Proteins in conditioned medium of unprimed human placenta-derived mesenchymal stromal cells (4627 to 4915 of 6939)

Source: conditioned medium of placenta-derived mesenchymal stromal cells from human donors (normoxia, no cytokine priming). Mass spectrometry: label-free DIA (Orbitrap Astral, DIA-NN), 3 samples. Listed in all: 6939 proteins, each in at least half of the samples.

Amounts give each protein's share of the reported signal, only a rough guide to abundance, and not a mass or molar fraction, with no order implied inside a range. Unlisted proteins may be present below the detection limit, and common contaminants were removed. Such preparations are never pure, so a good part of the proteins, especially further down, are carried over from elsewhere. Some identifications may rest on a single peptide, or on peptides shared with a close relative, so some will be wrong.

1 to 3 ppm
gene_name	protein	known_location
AAAS	Aladin	nucleus and nuclear pore complex
AAGAB	Alpha- and gamma-adaptin-binding protein p34	cytoplasm and cytosol
AAR2	Protein AAR2 homolog	
ACAD8	Isobutyryl-CoA dehydrogenase, mitochondrial	mitochondrion
ACP3	Prostatic acid phosphatase	secreted and cell membrane
ADAMTS13	A disintegrin and metalloproteinase with thrombospondin motifs 13	secreted
ADPRH	ADP-ribosylhydrolase ARH1	
AGO1	Protein argonaute-1	cytoplasm and p-body
ANAPC2	Anaphase-promoting complex subunit 2	
ANAPC4	Anaphase-promoting complex subunit 4	nucleus
ANKRD52	Serine/threonine-protein phosphatase 6 regulatory ankyrin repeat subunit C	
ANKRD54	Ankyrin repeat domain-containing protein 54	nucleus and cytoplasm
ANKS1A	Ankyrin repeat and SAM domain-containing protein 1A	cytoplasm and cell projection
APAF1	Apoptotic protease-activating factor 1	cytoplasm
APLP1	Amyloid beta precursor like protein 1	cell membrane and cytoplasm
ARFRP1	ADP-ribosylation factor-related protein 1	Golgi
ARPP19	cAMP-regulated phosphoprotein 19	cytoplasm
ARSI	Arylsulfatase I	secreted and endoplasmic reticulum
ASPSCR1	Tether containing UBX domain for GLUT4	endomembrane system and endoplasmic reticulum
ATRAID	All-trans retinoic acid-induced differentiation factor	nucleus and cell membrane
AUP1	Lipid droplet-regulating VLDL assembly factor AUP1	endoplasmic reticulum and lipid droplet
BAG4	BAG family molecular chaperone regulator 4	cytoplasm
BLOC1S4	Biogenesis of lysosome-related organelles complex 1 subunit 4	cytoplasm
BLOC1S5	Biogenesis of lysosome-related organelles complex 1 subunit 5	
BOP1	Ribosome biogenesis protein BOP1	nucleus and nucleolus
BTAF1	TATA-binding protein-associated factor 172	nucleus
C1QTNF6	Complement C1q tumor necrosis factor-related protein 6	secreted
CACTIN	Splicing factor Cactin	nucleus and cytoplasm
CALHM5	Calcium homeostasis modulator protein 5	membrane
CAMKK2	Calcium/calmodulin-dependent protein kinase kinase 2	nucleus and cytoplasm
CCDC126	Coiled-coil domain-containing protein 126	secreted
CCDC51	Mitochondrial potassium channel	mitochondrion
CCDC88A	Girdin	cell membrane and cytoplasm
CD14	Monocyte differentiation antigen CD14	cell membrane and secreted
CD40	Tumor necrosis factor receptor superfamily member 5	cell membrane and secreted
CDC16	Cell division cycle protein 16 homolog	cytoplasm and cytoskeleton
CEBPZ	CCAAT/enhancer-binding protein zeta	nucleus
CGGBP1	CGG triplet repeat-binding protein 1	nucleus
CHUK	Inhibitor of nuclear factor kappa-B kinase subunit alpha	cytoplasm and nucleus
CISD2	CDGSH iron-sulfur domain-containing protein 2	endoplasmic reticulum and mitochondrion
CLIC3	Chloride intracellular channel protein 3	nucleus and membrane
CLPTM1L	Lipid scramblase CLPTM1L	endoplasmic reticulum
CNIH4	Protein cornichon homolog 4	membrane and endoplasmic reticulum
CNNM4	Metal transporter CNNM4	cell membrane
CNPY4	Protein canopy homolog 4	secreted
CORO7	Coronin-7	Golgi and cytoplasmic vesicle
COX20	Cytochrome c oxidase assembly protein COX20, mitochondrial	mitochondrion
CPA1	Carboxypeptidase A1	secreted
CREB1	Cyclic AMP-responsive element-binding protein 1	nucleus
CRLF3	Cytokine receptor-like factor 3	cytoplasm
CROT	Peroxisomal carnitine O-octanoyltransferase	peroxisome
CRTAC1	Cartilage acidic protein 1	secreted and extracellular space
CTU2	Cytoplasmic tRNA 2-thiolation protein 2	cytoplasm
CUX1	Protein CASP	Golgi
CYBC1	Cytochrome b-245 chaperone 1	endoplasmic reticulum
CYP1B1	Cytochrome P450 1B1	endoplasmic reticulum and microsome membrane
CYP20A1	Cytochrome P450 20A1	membrane
CYRIA	CYFIP-related Rac1 interactor A	membrane
DAXX	Death domain-associated protein 6	cytoplasm and nucleus
DBT	Lipoamide acyltransferase component of branched-chain alpha-keto acid dehydrogenase complex, mitochondrial	mitochondrion
DERL1	Derlin-1	endoplasmic reticulum
DESI1	Desumoylating isopeptidase 1	cytoplasm and nucleus
DICER1	Endoribonuclease Dicer	cytoplasm and perinuclear region
DNM1	Dynamin-1	cell membrane and membrane
DUS3L	tRNA-dihydrouridine(47) synthase [NAD(P)(+)]-like	
DYNC2H1	Cytoplasmic dynein 2 heavy chain 1	cytoplasm and cytoskeleton
EARS2	Nondiscriminating glutamyl-tRNA synthetase EARS2, mitochondrial	mitochondrion
EFNB3	Ephrin-B3	membrane
EIF4E2	Eukaryotic translation initiation factor 4E type 2	cytoplasm and p-body
ELAPOR2	Endosome/lysosome-associated apoptosis and autophagy regulator family member 2	cell membrane
ELP3	Elongator complex protein 3	cytoplasm and nucleus
ENTPD4	Ectonucleoside triphosphate diphosphohydrolase 4	cytoplasmic vesicle and autophagosome membrane
ERGIC2	Endoplasmic reticulum-Golgi intermediate compartment protein 2	endoplasmic reticulum and Golgi
ETFDH	Electron transfer flavoprotein-ubiquinone oxidoreductase, mitochondrial	mitochondrion
FAM136A	Protein FAM136A	
FAM180A	Protein FAM180A	secreted
FASTKD2	FAST kinase domain-containing protein 2, mitochondrial	mitochondrion
FBXO9	F-box only protein 9	cytoplasm
FEZ2	Fasciculation and elongation protein zeta-2	
FGL1	Fibrinogen-like protein 1	secreted
FILIP1L	Filamin A-interacting protein 1-like	cytoplasm and membrane
FLAD1	FAD synthase	mitochondrion and cytoplasm
FUNDC2	FUN14 domain-containing protein 2	mitochondrion and nucleus
GABPA	GA-binding protein alpha chain	nucleus
GCC2	GRIP and coiled-coil domain-containing protein 2	cytoplasm and Golgi
GEMIN8	Gem-associated protein 8	nucleus and gem
GLYR1	Cytokine-like nuclear factor N-PAC	nucleus and chromosome
GOLGA5	Golgin subfamily A member 5	Golgi
GON7	EKC/KEOPS complex subunit GON7	nucleus
GPAA1	GPI-anchor transamidase component GPAA1	endoplasmic reticulum
GPAT4	Glycerol-3-phosphate acyltransferase 4	endoplasmic reticulum
GPR107	Protein GPR107	cell membrane and Golgi
GPRC5A	Retinoic acid-induced protein 3	cell membrane and cytoplasmic vesicle membrane
GRAMD1A	Protein Aster-A	endoplasmic reticulum and cell membrane
GRK5	G protein-coupled receptor kinase 5	cytoplasm and nucleus
GULP1	PTB domain-containing engulfment adapter protein 1	cytoplasm
HARS2	Histidine--tRNA ligase, mitochondrial	mitochondrion
HAUS4	HAUS augmin-like complex subunit 4	cytoplasm and cytoskeleton
HDHD5	Haloacid dehalogenase-like hydrolase domain-containing 5	
HEATR1	HEAT repeat-containing protein 1	nucleus and nucleolus
HSD17B7	3-keto-steroid reductase/17-beta-hydroxysteroid dehydrogenase 7	endoplasmic reticulum
IFT140	Intraflagellar transport protein 140 homolog	cytoplasm and cytoskeleton
IL1R1	Interleukin-1 receptor type 1	membrane and cell membrane
IL24	Interleukin-24	secreted
INPP5A	Inositol polyphosphate-5-phosphatase A	cell membrane and cell projection
INTS1	Integrator complex subunit 1	nucleus
INTS9	Integrator complex subunit 9	nucleus and cytoplasm
ISCU	Iron-sulfur cluster assembly enzyme ISCU	mitochondrion and cytoplasm
ITPRIP	Inositol 1,4,5-trisphosphate receptor-interacting protein	cell membrane and nucleus
IWS1	Protein IWS1 homolog	nucleus
JCAD	Junctional cadherin 5-associated protein	cell junction and adherens junction
JMJD7	Bifunctional peptidase and (3S)-lysyl hydroxylase JMJD7	nucleus and cytoplasm
KCTD9	BTB/POZ domain-containing protein KCTD9	
KDSR	3-ketodihydrosphingosine reductase	endoplasmic reticulum
KIF13B	Kinesin-like protein KIF13B	cytoplasm and cytoskeleton
KIF4A	Chromosome-associated kinesin KIF4A	nucleus and cytoplasm
KLHDC8B	Kelch domain-containing protein 8B	cytoplasm and midbody
LAYN	Layilin	membrane
LDLRAP1	Low density lipoprotein receptor adapter protein 1	cytoplasm
LEO1	RNA polymerase-associated protein LEO1	nucleus
LMOD1	Leiomodin-1	cytoplasm and myofibril
LPCAT4	Lysophospholipid acyltransferase LPCAT4	endoplasmic reticulum
LRP4	Low-density lipoprotein receptor-related protein 4	cell membrane
LRP5	Low-density lipoprotein receptor-related protein 5	membrane and endoplasmic reticulum
LRRN4	Leucine-rich repeat neuronal protein 4	membrane
LRSAM1	E3 ubiquitin-protein ligase LRSAM1	cytoplasm
LTBR	Tumor necrosis factor receptor superfamily member 3	membrane
MAD2L1	Mitotic spindle assembly checkpoint protein MAD2A	nucleus and chromosome
MBLAC1	Metallo-beta-lactamase domain-containing protein 1	cytoplasm and cytosol
MBOAT2	Membrane-bound glycerophospholipid O-acyltransferase 2	endoplasmic reticulum
MED15	Mediator of RNA polymerase II transcription subunit 15	cytoplasm and nucleus
MED27	Mediator of RNA polymerase II transcription subunit 27	nucleus
METTL13	eEF1A lysine and N-terminal methyltransferase	cytoplasm and nucleus
MFN1	Mitofusin-1	mitochondrion and cytoplasm
MGMT	Methylated-DNA--protein-cysteine methyltransferase	nucleus
MICALL1	MICAL-like protein 1	recycling endosome membrane and late endosome membrane
MLLT1	Protein ENL	nucleus
MOB1B	MOB kinase activator 1B	cytoplasm and nucleus
MOCOS	Molybdenum cofactor sulfurase	
MPDZ	Multiple PDZ domain protein	cell membrane and apical cell membrane
MPHOSPH10	U3 small nucleolar ribonucleoprotein protein MPP10	nucleus and nucleolus
MRPL3	Large ribosomal subunit protein uL3m	mitochondrion
MRPL47	Large ribosomal subunit protein uL29m	mitochondrion
MRPS18A	Large ribosomal subunit protein mL66	mitochondrion
MRPS31	Small ribosomal subunit protein mS31	mitochondrion
MRPS34	Small ribosomal subunit protein mS34	mitochondrion
MRPS5	Small ribosomal subunit protein uS5m	mitochondrion
MRRF	Ribosome-recycling factor, mitochondrial	mitochondrion
MTMR1	Phosphatidylinositol-3-phosphate phosphatase MTMR1	cell membrane and cytoplasm
MZT1	Mitotic-spindle organizing protein 1	cytoplasm and cytoskeleton
NANP	N-acylneuraminate-9-phosphatase	
NBN	Nibrin	nucleus and chromosome
NCAPG	Condensin complex subunit 3	nucleus and cytoplasm
NDC1	Nucleoporin NDC1	nucleus and nuclear pore complex
NDFIP1	NEDD4 family-interacting protein 1	endosome membrane and Golgi
NDUFAF3	NADH dehydrogenase [ubiquinone] 1 alpha subcomplex assembly factor 3	nucleus and mitochondrion
NEDD4L	E3 ubiquitin-protein ligase NEDD4-like	cytoplasm and Golgi
NFKBIA	NF-kappa-B inhibitor alpha	cytoplasm and nucleus
NFS1	Cysteine desulfurase	mitochondrion and cytoplasm
NFYC	Nuclear transcription factor Y subunit gamma	nucleus
NHP2	H/ACA ribonucleoprotein complex subunit 2	nucleus and nucleolus
NMNAT1	Nicotinamide/nicotinic acid mononucleotide adenylyltransferase 1	nucleus
NOP9	Nucleolar protein 9	
OAS3	2'-5'-oligoadenylate synthase 3	cytoplasm and nucleus
OPA3	Optic atrophy 3 protein	mitochondrion
OPLAH	5-oxoprolinase	cytoplasm and cytosol
OSBP2	Oxysterol-binding protein 2	membrane and cytoplasmic vesicle
OTUD7B	OTU domain-containing protein 7B	cytoplasm and nucleus
PBRM1	Protein polybromo-1	nucleus
PC	Pyruvate carboxylase, mitochondrial	mitochondrion
PCDH12	Protocadherin-12	cell membrane and cell junction
PCDHGA11	Protocadherin gamma-A11	cell membrane
PDF	Peptide deformylase, mitochondrial	mitochondrion
PDGFA	Platelet-derived growth factor subunit A	secreted
PDZD11	PDZ domain-containing protein 11	secreted and cytoplasm
PEX11B	Peroxisomal membrane protein 11B	peroxisome
PEX3	Peroxisomal biogenesis factor 3	peroxisome
PFKFB3	6-phosphofructo-2-kinase/fructose-2,6-bisphosphatase 3	
PHKA1	Phosphorylase b kinase regulatory subunit alpha, skeletal muscle isoform	cell membrane
PHKB	Phosphorylase b kinase regulatory subunit beta	cell membrane
PIK3R2	Phosphatidylinositol 3-kinase regulatory subunit beta	
PITPNC1	Cytoplasmic phosphatidylinositol transfer protein 1	cytoplasm
PLCB1	1-phosphatidylinositol 4,5-bisphosphate phosphodiesterase beta-1	nucleus and cytoplasm
PLPP1	Phospholipid phosphatase 1	cell membrane and apical cell membrane
PLXNA2	Plexin-A2	cell membrane
POGZ	Pogo transposable element with ZNF domain	nucleus and chromosome
POLR2D	DNA-directed RNA polymerase II subunit RPB4	nucleus
POLR2I	DNA-directed RNA polymerase II subunit RPB9	nucleus and nucleolus
PPP6R1	Serine/threonine-protein phosphatase 6 regulatory subunit 1	cytoplasm
PRKD2	Serine/threonine-protein kinase D2	cytoplasm and cell membrane
PTDSS1	Phosphatidylserine synthase 1	endoplasmic reticulum
PTDSS2	Phosphatidylserine synthase 2	endoplasmic reticulum
PTER	N-acetyltaurine hydrolase	cytoplasm and cytosol
PTTG1IP	Pituitary tumor-transforming gene 1 protein-interacting protein	membrane and cytoplasm
RAB2B	Ras-related protein Rab-2B	cell membrane and endoplasmic reticulum
RABEPK	Rab9 effector protein with kelch motifs	cytoplasm and endosome membrane
RBM34	RNA-binding protein 34	nucleus and nucleolus
RBM42	RNA-binding protein 42	nucleus and cytoplasm
RCHY1	RING finger and CHY zinc finger domain-containing protein 1	nucleus and cytoplasm
RFC4	Replication factor C subunit 4	nucleus
RFLNA	Refilin-A	cytoplasm and cytoskeleton
RGS20	Regulator of G-protein signaling 20	membrane and nucleus
RICTOR	Rapamycin-insensitive companion of mTOR	cell membrane and endoplasmic reticulum
RINT1	RAD50-interacting protein 1	cytoplasm and endoplasmic reticulum
RMND1	Required for meiotic nuclear division protein 1 homolog	mitochondrion
RPIA	Ribose-5-phosphate isomerase	
RPS4Y2	Small ribosomal subunit protein eS4, Y isoform 2	
RPTOR	Regulatory-associated protein of mTOR	lysosome and cytoplasm
RTF1	RNA polymerase-associated protein RTF1 homolog	nucleus and nucleoplasm
RUFY2	RUN and FYVE domain-containing protein 2	nucleus
SDHD	Succinate dehydrogenase [ubiquinone] cytochrome b small subunit, mitochondrial	mitochondrion
SERF2	Small EDRK-rich factor 2	
SHISA4	Protein shisa-4	membrane
SHOC2	Leucine-rich repeat protein SHOC-2	cytoplasm and nucleus
SIPA1L1	Signal-induced proliferation-associated 1-like protein 1	cytoplasm and cytoskeleton
SLC12A9	Solute carrier family 12 member 9	cell membrane and lysosome
SLC16A2	Monocarboxylate transporter 8	cell membrane and apical cell membrane
SLC25A32	Solute carrier family 25 member 32	mitochondrion
SLC35F6	Solute carrier family 35 member F6	mitochondrion and lysosome
SLC6A6	Sodium- and chloride-dependent taurine transporter	cell membrane
SMAP	Small acidic protein	
SMAP2	Stromal membrane-associated protein 2	cytoplasm
SMN1	Survival motor neuron protein	nucleus and gem
SMPD4	Sphingomyelin phosphodiesterase 4	endoplasmic reticulum and Golgi
SMURF1	E3 ubiquitin-protein ligase SMURF1	cytoplasm and cell membrane
SORT1	Sortilin	Golgi and endosome membrane
SPATS2	Spermatogenesis-associated serine-rich protein 2	cytoplasm
SPRYD7	SPRY domain-containing protein 7	
SPTLC2	Serine palmitoyltransferase 2	endoplasmic reticulum
ST6GAL2	Beta-galactoside alpha-2,6-sialyltransferase 2	Golgi
STIM1	Stromal interaction molecule 1	cell membrane and endoplasmic reticulum
STING1	Stimulator of interferon genes protein	endoplasmic reticulum and cytoplasm
STRIP1	Striatin-interacting protein 1	cytoplasm
STRN4	Striatin-4	cytoplasm
STX16	Syntaxin-16	Golgi and cytoplasm
SUMF1	Formylglycine-generating enzyme	endoplasmic reticulum
SYNGR2	Synaptogyrin-2	cytoplasmic vesicle membrane and cytoplasmic vesicle
SYNJ2BP	Synaptojanin-2-binding protein	mitochondrion
SYNPO	Synaptopodin	cytoplasm and cytoskeleton
TAF5	Transcription initiation factor TFIID subunit 5	nucleus
TATDN3	Deoxyribonuclease TATDN3	nucleus
TBC1D8B	TBC1 domain family member 8B	cytoplasm and cytosol
THOC5	THO complex subunit 5	nucleus and cytoplasm
THOC6	THO complex subunit 6	nucleus
TIMP4	Metalloproteinase inhibitor 4	secreted
TMBIM6	Bax inhibitor 1	endoplasmic reticulum
TMEM14C	Transmembrane protein 14C	mitochondrion
TMEM167B	Protein kish-B	Golgi
TMEM181	Transmembrane protein 181	membrane
TMEM205	Transmembrane protein 205	membrane
TMEM70	Transmembrane protein 70, mitochondrial	mitochondrion
TMLHE	Trimethyllysine dioxygenase, mitochondrial	mitochondrion
TMOD2	Tropomodulin-2	cytoplasm and cytoskeleton
TMT1A	Thiol S-methyltransferase TMT1A	lipid droplet and endoplasmic reticulum
TOM1L1	TOM1-like protein 1	Golgi and endosome membrane
TRAPPC12	Trafficking protein particle complex subunit 12	endoplasmic reticulum and nucleus
TRAPPC9	Trafficking protein particle complex subunit 9	Golgi and endoplasmic reticulum
TRIM5	Tripartite motif-containing protein 5	cytoplasm and nucleus
TRIP11	Thyroid receptor-interacting protein 11	Golgi and cytoplasm
TRMT10C	tRNA methyltransferase 10 homolog C	mitochondrion
TRPA1	Transient receptor potential cation channel subfamily A member 1	cell membrane
TRPM4	Transient receptor potential cation channel subfamily M member 4	cell membrane and endoplasmic reticulum
TSC2	Tuberin	lysosome and cytoplasm
TTC9C	Tetratricopeptide repeat protein 9C	
TTI1	TELO2-interacting protein 1 homolog	cytoplasm
TUT7	Terminal uridylyltransferase 7	cytoplasm
TXNRD2	Thioredoxin reductase 2, mitochondrial	mitochondrion
UFSP2	Ufm1-specific protease 2	endoplasmic reticulum and cytoplasm
UHRF2	E3 ubiquitin-protein ligase UHRF2	nucleus and chromosome
UQCC2	Ubiquinol-cytochrome c reductase complex assembly factor 2	mitochondrion
UQCR10	Cytochrome b-c1 complex subunit 9	mitochondrion
URI1	Unconventional prefoldin RPB5 interactor 1	nucleus and cytoplasm
USE1	Vesicle transport protein USE1	endoplasmic reticulum
USP4	Ubiquitin carboxyl-terminal hydrolase 4	cytoplasm and nucleus
UST	Uronyl 2-sulfotransferase	Golgi
UTP20	Small subunit processome component 20 homolog	nucleus and nucleolus
VPS53	Vacuolar protein sorting-associated protein 53 homolog	Golgi and endosome membrane
WDR70	WD repeat-containing protein 70	
WDR75	WD repeat-containing protein 75	nucleus and nucleolus
WNT5B	Protein Wnt-5b	secreted and extracellular space
YEATS4	YEATS domain-containing protein 4	nucleus
YIPF4	Protein YIPF4	Golgi
YME1L1	ATP-dependent zinc metalloprotease YME1L1	mitochondrion
YOD1	Ubiquitin thioesterase OTU1	cytoplasm
YPEL5	Protein yippee-like 5	nucleus and cytoplasm
ZC3H13	Zinc finger CCCH domain-containing protein 13	nucleus and nucleoplasm
ZC3H7A	Zinc finger CCCH domain-containing protein 7A	nucleus
ZEB1	Zinc finger E-box-binding homeobox 1	nucleus
ZNF326	DBIRD complex subunit ZNF326	nucleus